Title: RAB6A-GEF complex partner protein 2 (Rgp1), Mus musculus [Q8BHT7]

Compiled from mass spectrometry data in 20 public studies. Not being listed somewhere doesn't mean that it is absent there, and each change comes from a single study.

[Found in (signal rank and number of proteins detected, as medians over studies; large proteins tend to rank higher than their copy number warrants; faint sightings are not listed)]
- fetal liver HSPCs — no. 1500 of 3800 (1 study)
- subcutaneous adipose tissue — no. 3200 of 8700 (1 study)
- visceral adipose tissue — no. 3400 of 8700 (1 study)
- colon — no. 3700 of 9400 (2 studies, 1300 to 6100)
- brown adipose tissue — no. 3500 of 7900 (1 study)
- adipose tissue — no. 3600 of 6500 (1 study)
- MIN6 cells — no. 4600 of 8300 (1 study)
- CGR8 cells — no. 4000 of 6000 (1 study)
- liver — no. 4300 of 6500 (2 studies, 4000 to 4500)
- IMG microglial cells — no. 4600 of 7300 (1 study)
- BV-2 cells — no. 5000 of 8100 (1 study)
- bone marrow inflammatory monocytes — no. 4600 of 6700 (1 study)
- spinal cord stem cell cultures — no. 5100 of 7700 (1 study)
- embryonic fibroblasts — no. 6000 of 8900 (2 studies, 5700 to 6200)
- kidney glomerulus — no. 6000 of 8800 (1 study)

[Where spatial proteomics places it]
- cytoplasm — liver

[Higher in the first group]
- activated vs naive [primary B cells from mouse lymph nodes]: quantified only in Activated control (n=3)
- LPS and IL-4 (24 h) vs naive [CD19+ B cells sorted from lymph nodes of adult C57BL/6 mice]: 2.1× (n=3)
- TLR9 ligand added vs none, in wild-type B cells stimulated with anti-IgM and anti-CD40 [splenic CD23+ B cells from mice, purified and stimulated in vitro]: 2× (n=4)
- TLR9 ligand added vs none, in Rock1 knockout B cells stimulated with anti-IgM and anti-CD40 [splenic CD23+ B cells from mice, purified and stimulated in vitro]: 1.9× (n=4)

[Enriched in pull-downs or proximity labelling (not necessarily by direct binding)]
- APEX2-CDK3 proximity labeling vs control AAV [biotin-phenol proximity-labeled streptavidin pull-downs from AAV-infected primary mouse cortical neurons]: 3.7× (n=3)